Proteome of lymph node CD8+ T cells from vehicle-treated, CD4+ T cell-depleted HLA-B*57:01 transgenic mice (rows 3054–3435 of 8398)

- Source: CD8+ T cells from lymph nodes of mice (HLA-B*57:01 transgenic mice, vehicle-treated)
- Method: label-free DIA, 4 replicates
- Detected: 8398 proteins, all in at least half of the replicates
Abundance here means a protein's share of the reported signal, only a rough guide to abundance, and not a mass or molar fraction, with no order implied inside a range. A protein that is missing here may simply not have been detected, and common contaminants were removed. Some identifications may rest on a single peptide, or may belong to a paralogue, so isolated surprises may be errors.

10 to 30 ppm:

| symbol | description |
| --- | --- |
| Abca3 | Phospholipid-transporting ATPase ABCA3 |
| Abhd12 | Lysophosphatidylserine lipase ABHD12 |
| Abitram | Protein Abitram |
| Abtb3 | Ankyrin repeat- and BTB/POZ domain-containing protein 3 |
| Adar | Double-stranded RNA-specific adenosine deaminase |
| Agpat4 | 1-acyl-sn-glycerol-3-phosphate acyltransferase delta |
| Ahcyl1 | S-adenosylhomocysteine hydrolase-like protein 1 |
| Alkbh5 | RNA demethylase ALKBH5 |
| Anapc4 | Anaphase-promoting complex subunit 4 |
| Ankle2 | Ankyrin repeat and LEM domain-containing protein 2 |
| Arfgef2 | Brefeldin A-inhibited guanine nucleotide-exchange protein 2 |
| Arhgef7 | Rho guanine nucleotide exchange factor 7 |
| Arih1 | E3 ubiquitin-protein ligase ARIH1 |
| Armc1 | Armadillo repeat-containing protein 1 |
| Atg16l1 | Autophagy-related protein 16-1 |
| Atg7 | Ubiquitin-like modifier-activating enzyme ATG7 |
| Atp2b1 | Plasma membrane calcium-transporting ATPase 1 |
| Atp5if1 | ATPase inhibitor, mitochondrial |
| Atp6v0a2 | V-type proton ATPase 116 kDa subunit a 2 |
| Atp6v0c | V-type proton ATPase 16 kDa proteolipid subunit c |
| Baz1a | Bromodomain adjacent to zinc finger domain protein 1A |
| Bckdha | 2-oxoisovalerate dehydrogenase subunit alpha, mitochondrial |
| Birc6 | Dual E2 ubiquitin-conjugating enzyme/E3 ubiquitin-protein ligase BIRC6 |
| Bnip1 | Vesicle transport protein SEC20 |
| Bri3bp | BRI3-binding protein |
| Brox | BRO1 domain-containing protein BROX |
| Brpf1 | Peregrin |
| Bud13 | BUD13 homolog |
| Ca2 | Carbonic anhydrase 2 |
| Camk4 | Calcium/calmodulin-dependent protein kinase type IV |
| Carnmt1 | Carnosine N-methyltransferase |
| Ccdc51 | Mitochondrial potassium channel |
| Ccdc93 | Coiled-coil domain-containing protein 93 |
| Cd37 | Leukocyte antigen CD37 |
| Cd82 | CD82 antigen |
| Cd84 | SLAM family member 5 |
| Cdk1 | Cyclin-dependent kinase 1 |
| Cdk12 | Cyclin-dependent kinase 12 |
| Cdk13 | Cyclin-dependent kinase 13 |
| Cdk6 | Cyclin-dependent kinase 6 |
| Cdkal1 | Threonylcarbamoyladenosine tRNA methylthiotransferase |
| Cebpz | CCAAT/enhancer-binding protein zeta |
| Cenpc | Centromere protein C |
| Cep135 | Centrosomal protein of 135 kDa |
| Cep170 | Centrosomal protein of 170 kDa |
| Cep57 | Centrosomal protein of 57 kDa |
| Chd1 | Chromodomain-helicase-DNA-binding protein 1 |
| Chd1l | Chromodomain-helicase-DNA-binding protein 1-like |
| Chmp6 | Charged multivesicular body protein 6 |
| Cntrl | Centriolin |
| Commd6 | COMM domain-containing protein 6 |
| Comt | Catechol O-methyltransferase |
| Coq3 | Ubiquinone biosynthesis O-methyltransferase, mitochondrial |
| Cox15 | Heme A synthase COX15 |
| Cox16 | Cytochrome c oxidase assembly protein COX16 homolog, mitochondrial |
| Cox20 | Cytochrome c oxidase assembly protein COX20, mitochondrial |
| Crocc | Rootletin |
| Crtc2 | CREB-regulated transcription coactivator 2 |
| Ctu1 | Cytoplasmic tRNA 2-thiolation protein 1 |
| Ctu2 | Cytoplasmic tRNA 2-thiolation protein 2 |
| Cul4a | Cullin-4A |
| Cux1 | Homeobox protein cut-like 1 |
| Cyb5r1 | NADH-cytochrome b5 reductase 1 |
| Cyp20a1 | Cytochrome P450 20A1 |
| Dbi | Acyl-CoA-binding protein |
| Dcakd | Dephospho-CoA kinase domain-containing protein |
| Dcun1d5 | DCN1-like protein 5 |
| Dda1 | DET1- and DDB1-associated protein 1 |
| Ddb2 | DNA damage-binding protein 2 |
| Ddx20 | Probable ATP-dependent RNA helicase DDX20 |
| Derl1 | Derlin-1 |
| Diablo | Diablo IAP-binding mitochondrial protein |
| Dnaaf5 | Dynein axonemal assembly factor 5 |
| Dnajb4 | DnaJ homolog subfamily B member 4 |
| Dnajc19 | Mitochondrial import inner membrane translocase subunit TIM14 |
| Dnajc5 | DnaJ homolog subfamily C member 5 |
| Dpagt1 | UDP-N-acetylglucosamine--dolichyl-phosphate N-acetylglucosaminephosphotransferase |
| Dusp28 | Dual specificity phosphatase 28 |
| Eef1akmt1 | EEF1A lysine methyltransferase 1 |
| Ehmt1 | Histone-lysine N-methyltransferase EHMT1 |
| Ehmt2 | Histone-lysine N-methyltransferase EHMT2 |
| Eif2d | Eukaryotic translation initiation factor 2D |
| Eif4g3 | Eukaryotic translation initiation factor 4 gamma 3 |
| Elf1 | ETS-related transcription factor Elf-1 |
| Elof1 | Transcription elongation factor 1 homolog |
| Elp2 | Elongator complex protein 2 |
| Emc3 | ER membrane protein complex subunit 3 |
| Eml2 | Echinoderm microtubule-associated protein-like 2 |
| Eno3 | Beta-enolase |
| Enoph1 | Enolase-phosphatase E1 |
| Esf1 | ESF1 homolog |
| Exoc8 | Exocyst complex component 8 |
| Eya3 | Protein phosphatase EYA3 |
| Faah | Fatty-acid amide hydrolase 1 |
| Fah | Fumarylacetoacetase |
| Fam32a | Protein FAM32A |
| Fam76b | Protein FAM76B |
| Fam98a | Protein FAM98A |
| Fau | Ubiquitin-like FUBI-ribosomal protein eS30 fusion protein |
| Fcho1 | F-BAR domain only protein 1 |
| Fdps | Farnesyl pyrophosphate synthase |
| Fdx2 | Ferredoxin-2, mitochondrial |
| Fgf1 | Fibroblast growth factor 1 |
| Fgfr1op2 | FGFR1 oncogene partner 2 homolog |
| Fhit | Bis(5'-adenosyl)-triphosphatase |
| Flot1 | Flotillin-1 |
| Flot2 | Flotillin-2 |
| Fmr1 | Fragile X messenger ribonucleoprotein 1 |
| Fuca1 | Tissue alpha-L-fucosidase |
| Fyco1 | FYVE and coiled-coil domain-containing protein 1 |
| Fyttd1 | UAP56-interacting factor |
| G3bp2 | Ras GTPase-activating protein-binding protein 2 |
| Galt | Galactose-1-phosphate uridylyltransferase |
| Ganc | Neutral alpha-glucosidase C |
| Gba1 | Lysosomal acid glucosylceramidase |
| Gbf1 | Golgi-specific brefeldin A-resistance guanine nucleotide exchange factor 1 |
| Gbp3 | Guanylate-binding protein 3 |
| Gbp5 | Guanylate-binding protein 5 |
| Gclm | Glutamate--cysteine ligase regulatory subunit |
| Gcsh | Glycine cleavage system H protein, mitochondrial |
| Ggct | Gamma-glutamylcyclotransferase |
| Ggt1 | Glutathione hydrolase 1 proenzyme |
| Git1 | ARF GTPase-activating protein GIT1 |
| Glyctk | Glycerate kinase |
| Gne | Bifunctional UDP-N-acetylglucosamine 2-epimerase/N-acetylmannosamine kinase |
| Golph3 | Golgi phosphoprotein 3 |
| Gramd4 | GRAM domain-containing protein 4 |
| Grk6 | G protein-coupled receptor kinase 6 |
| Gtf2a1 | Transcription initiation factor IIA subunit 1 |
| Gtf2f1 | General transcription factor IIF subunit 1 |
| H2-T23 | H-2 class I histocompatibility antigen, D-37 alpha chain |
| Hacd2 | Very-long-chain (3R)-3-hydroxyacyl-CoA dehydratase 2 |
| Heatr5b | HEAT repeat-containing protein 5B |
| Hexim1 | Protein HEXIM1 |
| Hgh1 | Protein HGH1 homolog |
| Hibadh | 3-hydroxyisobutyrate dehydrogenase, mitochondrial |
| Hip1r | Huntingtin-interacting protein 1-related protein |
| Hltf | Helicase-like transcription factor |
| Hmbs | Porphobilinogen deaminase |
| Hmg20a | High mobility group protein 20A |
| Hras | GTPase HRas |
| Hspa2 | Heat shock-related 70 kDa protein 2 |
| Hykk | Hydroxylysine kinase |
| Ighmbp2 | DNA-binding protein SMUBP-2 |
| Il2rg | Cytokine receptor common subunit gamma |
| Inpp5k | Inositol polyphosphate 5-phosphatase K |
| IntS13 | Integrator complex subunit 13 |
| Invs | Inversin |
| Irag2 | Inositol 1,4,5-triphosphate receptor associated 2 |
| Irak4 | Interleukin-1 receptor-associated kinase 4 |
| Irf1 | Interferon regulatory factor 1 |
| Irf2 | Interferon regulatory factor 2 |
| Irf2bp1 | Interferon regulatory factor 2-binding protein 1 |
| Iscu | Iron-sulfur cluster assembly enzyme ISCU |
| Jakmip1 | Janus kinase and microtubule-interacting protein 1 |
| Kctd12 | BTB/POZ domain-containing protein KCTD12 |
| Kif1b | Kinesin-like protein KIF1B |
| Kif21b | Kinesin-like protein KIF21B |
| Klhdc4 | Kelch domain-containing protein 4 |
| Lamp2 | Lysosome-associated membrane glycoprotein 2 |
| Lamtor4 | Ragulator complex protein LAMTOR4 |
| Lime1 | Lck-interacting transmembrane adapter 1 |
| Lrpap1 | Alpha-2-macroglobulin receptor-associated protein |
| Lrrc40 | Leucine-rich repeat-containing protein 40 |
| Ly75 | Lymphocyte antigen 75 |
| Lyst | Lysosomal-trafficking regulator |
| Lyz2 | Lysozyme C-2 |
| Maea | E3 ubiquitin-protein transferase MAEA |
| Man2b1 | Lysosomal alpha-mannosidase |
| Man2b2 | Epididymis-specific alpha-mannosidase |
| Map2k5 | Dual specificity mitogen-activated protein kinase kinase 5 |
| Mcu | Calcium uniporter protein, mitochondrial |
| Mdc1 | Mediator of DNA damage checkpoint protein 1 |
| Meaf6 | Chromatin modification-related protein MEAF6 |
| Mecr | Enoyl-[acyl-carrier-protein] reductase, mitochondrial |
| Med23 | Mediator of RNA polymerase II transcription subunit 23 |
| Med25 | Mediator of RNA polymerase II transcription subunit 25 |
| Mia3 | Transport and Golgi organization protein 1 homolog |
| Mib2 | E3 ubiquitin-protein ligase MIB2 |
| Mif4gd | MIF4G domain-containing protein |
| Mitd1 | MIT domain-containing protein 1 |
| Mon1b | Vacuolar fusion protein MON1 homolog B |
| Morf4l1 | Mortality factor 4-like protein 1 |
| Mov10 | Putative helicase MOV-10 |
| Mpi | Mannose-6-phosphate isomerase |
| Mrfap1 | MORF4 family-associated protein 1 |
| Mrpl1 | Large ribosomal subunit protein uL1m |
| Mrpl11 | Large ribosomal subunit protein uL11m |
| Mrpl15 | Large ribosomal subunit protein uL15m |
| Mrpl19 | Large ribosomal subunit protein bL19m |
| Mrpl2 | Large ribosomal subunit protein uL2m |
| Mrpl3 | Large ribosomal subunit protein uL3m |
| Mrpl32 | Large ribosomal subunit protein bL32m |
| Mrpl45 | Large ribosomal subunit protein mL45 |
| Mrps10 | Small ribosomal subunit protein uS10m |
| Mrps11 | Small ribosomal subunit protein uS11m |
| Mrps14 | Small ribosomal subunit protein uS14m |
| Mrps21 | Small ribosomal subunit protein bS21m |
| Mrps25 | Small ribosomal subunit protein mS25 |
| Mrps27 | Small ribosomal subunit protein mS27 |
| Mrtfb | Myocardin-related transcription factor B |
| Msantd2 | Myb/SANT-like DNA-binding domain-containing protein 2 |
| Mtfr1l | Mitochondrial fission regulator 1-like |
| Mtrf1l | Peptide chain release factor 1-like, mitochondrial |
| Mycbp | c-Myc-binding protein |
| Myo18a | Unconventional myosin-XVIIIa |
| Naa50 | N-alpha-acetyltransferase 50 |
| Naxd | ATP-dependent (S)-NAD(P)H-hydrate dehydratase |
| Nbn | Nibrin |
| Ndufa3 | NADH dehydrogenase [ubiquinone] 1 alpha subcomplex subunit 3 |
| Nhej1 | Non-homologous end-joining factor 1 |
| Nol12 | Nucleolar protein 12 |
| Nol7 | U3 small nucleolar RNA-associated protein NOL7 |
| Nosip | Nitric oxide synthase-interacting protein |
| Npc1 | NPC intracellular cholesterol transporter 1 |
| Nrbf2 | Nuclear receptor-binding factor 2 |
| Nsmce3 | Non-structural maintenance of chromosomes element 3 homolog |
| Nub1 | NEDD8 ultimate buster 1 |
| Nudt9 | ADP-ribose pyrophosphatase, mitochondrial |
| Oga | Protein O-GlcNAcase |
| Osbpl5 | Oxysterol-binding protein-related protein 5 |
| Ovca2 | Esterase OVCA2 |
| P10404 | MLV-related proviral Env polyprotein |
| Pacsin2 | Protein kinase C and casein kinase substrate in neurons protein 2 |
| Pam16 | Mitochondrial import inner membrane translocase subunit TIM16 |
| Pank2 | Pantothenate kinase 2, mitochondrial |
| Pank4 | 4'-phosphopantetheine phosphatase |
| Pc | Pyruvate carboxylase, mitochondrial |
| Pdpk1 | 3-phosphoinositide-dependent protein kinase 1 |
| Pdpr | Pyruvate dehydrogenase phosphatase regulatory subunit, mitochondrial |
| Pea15 | Astrocytic phosphoprotein PEA-15 |
| Pex14 | Peroxisomal membrane protein PEX14 |
| Pfdn5 | Prefoldin subunit 5 |
| Pgghg | Protein-glucosylgalactosylhydroxylysine glucosidase |
| Pggt1b | Geranylgeranyl transferase type-1 subunit beta |
| Phf2 | Lysine-specific demethylase PHF2 |
| Phf20l1 | PHD finger protein 20-like protein 1 |
| Phpt1 | 14 kDa phosphohistidine phosphatase |
| Phrf1 | PHD and RING finger domain-containing protein 1 |
| Picalm | Phosphatidylinositol-binding clathrin assembly protein |
| Pigk | GPI-anchor transamidase |
| Pik3c3 | Phosphatidylinositol 3-kinase catalytic subunit type 3 |
| Pik3r4 | Phosphoinositide 3-kinase regulatory subunit 4 |
| Pip4k2c | Phosphatidylinositol 5-phosphate 4-kinase type-2 gamma |
| Pitpnc1 | Cytoplasmic phosphatidylinositol transfer protein 1 |
| Plekhf2 | Pleckstrin homology domain-containing family F member 2 |
| Plekho2 | Pleckstrin homology domain-containing family O member 2 |
| Pold2 | DNA polymerase delta subunit 2 |
| Pold4 | DNA polymerase delta subunit 4 |
| Polr1c | DNA-directed RNA polymerases I and III subunit RPAC1 |
| Polr1e | DNA-directed RNA polymerase I subunit RPA49 |
| Polr3e | DNA-directed RNA polymerase III subunit RPC5 |
| Pop5 | Ribonuclease P/MRP protein subunit POP5 |
| Ppp4r3b | Serine/threonine-protein phosphatase 4 regulatory subunit 3B |
| Prcp | Lysosomal Pro-X carboxypeptidase |
| Prdx4 | Peroxiredoxin-4 |
| Prkab1 | 5'-AMP-activated protein kinase subunit beta-1 |
| Prkch | Protein kinase C eta type |
| Prkrip1 | PRKR-interacting protein 1 |
| Ptdss1 | Phosphatidylserine synthase 1 |
| Ptges2 | Prostaglandin E synthase 2 |
| Pum2 | Pumilio homolog 2 |
| Q8C708 | Transmembrane protein C16orf54 homolog |
| Rab32 | Ras-related protein Rab-32 |
| Rab3gap1 | Rab3 GTPase-activating protein catalytic subunit |
| Rab43 | Ras-related protein Rab-43 |
| Rab5a | Ras-related protein Rab-5A |
| Rasa2 | Ras GTPase-activating protein 2 |
| Rbm45 | RNA-binding protein 45 |
| Rcbtb1 | RCC1 and BTB domain-containing protein 1 |
| Rcor1 | REST corepressor 1 |
| Retreg3 | Reticulophagy regulator 3 |
| Rfc1 | Replication factor C subunit 1 |
| Rflnb | Refilin-B |
| Rgs14 | Regulator of G-protein signaling 14 |
| Rhot1 | Mitochondrial Rho GTPase 1 |
| Rif1 | Telomere-associated protein RIF1 |
| rp9 | Retinitis pigmentosa 9 protein homolog |
| Rps24 | Small ribosomal subunit protein eS24 |
| Rpusd2 | Pseudouridylate synthase RPUSD2 |
| Rras | Ras-related protein R-Ras |
| Rwdd1 | RWD domain-containing protein 1 |
| Saal1 | Protein SAAL1 |
| Sbno1 | Protein strawberry notch homolog 1 |
| Scml4 | Sex comb on midleg-like protein 4 |
| Sdad1 | Protein SDA1 homolog |
| Sdf2 | Stromal cell-derived factor 2 |
| Sec16a | Protein transport protein Sec16A |
| Sec63 | Translocation protein SEC63 homolog |
| Sema4a | Semaphorin-4A |
| Serpind1 | Heparin cofactor 2 |
| Setd2 | Histone-lysine N-methyltransferase SETD2 |
| Sgpp1 | Sphingosine-1-phosphate phosphatase 1 |
| Sgta | Small glutamine-rich tetratricopeptide repeat-containing protein alpha |
| Sh2d2a | SH2 domain-containing protein 2A |
| Shc1 | SHC-transforming protein 1 |
| Skic3 | Superkiller complex protein 3 |
| Slfn5 | Schlafen family member 5 |
| Slu7 | Pre-mRNA-splicing factor SLU7 |
| Smc5 | Structural maintenance of chromosomes protein 5 |
| Smc6 | Structural maintenance of chromosomes protein 6 |
| Smg7 | Nonsense-mediated mRNA decay factor SMG7 |
| Snapc3 | snRNA-activating protein complex subunit 3 |
| Sos1 | Son of sevenless homolog 1 |
| Spag9 | C-Jun-amino-terminal kinase-interacting protein 4 |
| Spata13 | Spermatogenesis-associated protein 13 |
| Spcs1 | Signal peptidase complex subunit 1 |
| Sphk2 | Sphingosine kinase 2 |
| Spin1 | Spindlin-1 |
| Spout1 | 28S rRNA (uridine-N(3))-methyltransferase |
| Srd5a3 | Polyprenal reductase |
| Stambpl1 | AMSH-like protease |
| Stat2 | Signal transducer and activator of transcription 2 |
| Stk39 | STE20/SPS1-related proline-alanine-rich protein kinase |
| Sypl1 | Synaptophysin-like protein 1 |
| Syvn1 | E3 ubiquitin-protein ligase synoviolin |
| Taf10 | Transcription initiation factor TFIID subunit 10 |
| Tapt1 | Transmembrane anterior posterior transformation protein 1 |
| Tax1bp1 | Tax1-binding protein 1 homolog |
| Tbc1d5 | TBC1 domain family member 5 |
| Tbcd | Tubulin-specific chaperone D |
| Tbp | TATA-box-binding protein |
| Tcp11l2 | T-complex protein 11-like protein 2 |
| Ten1 | CST complex subunit TEN1 |
| Tent4b | Terminal nucleotidyltransferase 4B |
| Terf2 | Telomeric repeat-binding factor 2 |
| Tex264 | Testis-expressed protein 264 homolog |
| Tex30 | Testis-expressed protein 30 |
| Tfrc | Transferrin receptor protein 1 |
| Thoc3 | THO complex subunit 3 |
| Thtpa | Thiamine-triphosphatase |
| Timm17b | Mitochondrial import inner membrane translocase subunit Tim17-B |
| Timm21 | Mitochondrial import inner membrane translocase subunit Tim21 |
| Timm22 | Mitochondrial import inner membrane translocase subunit Tim22 |
| Tkfc | Triokinase/FMN cyclase |
| Tmem126a | Transmembrane protein 126A |
| Tmem230 | Transmembrane protein 230 |
| Tmem9b | Transmembrane protein 9B |
| Tmx2 | Thioredoxin-related transmembrane protein 2 |
| Tpd52 | Tumor protein D52 |
| Trappc1 | Trafficking protein particle complex subunit 1 |
| Trappc10 | Trafficking protein particle complex subunit 10 |
| Trappc12 | Trafficking protein particle complex subunit 12 |
| Trim12a | Tripartite motif-containing protein 12A |
| Trim33 | E3 ubiquitin-protein ligase TRIM33 |
| Trim34a | E3 ubiquitin-protein ligase TRIM34A |
| Trmt2a | tRNA (uracil-5-)-methyltransferase homolog A |
| Tspan14 | Tetraspanin-14 |
| Tsr2 | Pre-rRNA-processing protein TSR2 homolog |
| Ttf1 | Transcription termination factor 1 |
| Ttpal | Alpha-tocopherol transfer protein-like |
| Tut1 | Speckle targeted PIP5K1A-regulated poly(A) polymerase |
| Tut4 | Terminal uridylyltransferase 4 |
| Tut7 | Terminal uridylyltransferase 7 |
| Txnrd2 | Thioredoxin reductase 2, mitochondrial |
| Ube2e3/Ube2e2 | Ubiquitin-conjugating enzyme E2 E3 |
| Ubfd1 | Ubiquitin domain-containing protein UBFD1 |
| Ubl4a | Ubiquitin-like protein 4A |
| Unc45a | Protein unc-45 homolog A |
| Usp10 | Ubiquitin carboxyl-terminal hydrolase 10 |
| Usp15 | Ubiquitin carboxyl-terminal hydrolase 15 |
| Usp28 | Ubiquitin carboxyl-terminal hydrolase 28 |
| Utp25 | U3 small nucleolar RNA-associated protein 25 homolog |
| Vmp1 | Vacuole membrane protein 1 |
| Vps37b | Vacuolar protein sorting-associated protein 37B |
| Vrk2 | Serine/threonine-protein kinase VRK2 |
| Vti1b | Vesicle transport through interaction with t-SNAREs homolog 1B |
| Vwa8 | von Willebrand factor A domain-containing protein 8 |
| Wars2 | Tryptophan--tRNA ligase, mitochondrial |
| Washc5 | WASH complex subunit 5 |
| Wdr18 | WD repeat-containing protein 18 |
| Wdr70 | WD repeat-containing protein 70 |
| Xpot | Exportin-T |
| Xrcc1 | DNA repair protein XRCC1 |
| Yeats4 | YEATS domain-containing protein 4 |
| Ythdc1 | YTH domain-containing protein 1 |
| Zc3hc1 | Zinc finger C3HC-type protein 1 |
| Zdhhc20 | Palmitoyltransferase ZDHHC20 |
| Zfr | Zinc finger RNA-binding protein |
| Zgpat | Zinc finger CCCH-type with G patch domain-containing protein |
| Zhx2 | Zinc fingers and homeoboxes protein 2 |
| Znf431 | Zinc finger protein 431 |